## GDI3715 TonB-dependent receptor in Gluconacetobacter diazotrophicus [A9H7L9]

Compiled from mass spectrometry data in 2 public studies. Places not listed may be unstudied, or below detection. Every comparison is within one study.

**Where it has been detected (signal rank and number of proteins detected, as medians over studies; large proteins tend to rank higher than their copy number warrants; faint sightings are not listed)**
* cultured cells — no. 450 of 690 (1 study)

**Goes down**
* 2.5 mM CoCl2 vs untreated, in Gluconacetobacter diazotrophicus PAL5 cells grown to exponential phase: 1.9x (n=3)
* 3.5 mM zinc chloride (12 h) vs untreated, in Gluconacetobacter diazotrophicus PAL5 cell cultures: 1.9x (n=3)